**Cytidine 2',3'-cyclic monophosphate**

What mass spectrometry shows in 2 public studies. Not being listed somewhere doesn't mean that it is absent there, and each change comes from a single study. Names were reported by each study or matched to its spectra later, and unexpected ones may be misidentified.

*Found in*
• urine (Mus musculus with Anaerostipes sp.) | 1 study
• urine (Mus musculus with Citrobacter portucalensis) | 1 study
• blood plasma (Mus musculus) | 1 study